**Serine/threonine-protein phosphatase 6 regulatory subunit 3 (PPP6R3), Gallus gallus**

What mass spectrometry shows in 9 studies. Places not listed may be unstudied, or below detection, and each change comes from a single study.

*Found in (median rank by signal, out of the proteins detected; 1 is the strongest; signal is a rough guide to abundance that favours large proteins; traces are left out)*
- midbrain; rank 810 of 5800 (1 study)
- DT40 cells; rank 1300 of 5100 (2 studies, 1200 to 1300)
- bursa of Fabricius (Gallus gallus with Reticuloendotheliosis virus); rank 1600 of 5600 (1 study)
- embryonic fibroblasts; rank 1200 of 2300 (1 study)
- brain; rank 2200 of 6300 (1 study)
- chondrogenic micromass culture; rank 2500 of 5900 (1 study)
- liver; rank 3200 of 5300 (1 study)

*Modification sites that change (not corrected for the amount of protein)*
- S617 phosphorylation (Q5F471): chicken embryos (blastoderm); cold storage at 16 °C for 1 day vs fresh: 1.6-fold higher (n=3)
- S617 phosphorylation (Q5F471): chicken embryos (blastoderm); diapause (cold storage at 16 °C for about a week) vs fresh: 1.4-fold higher (n=3)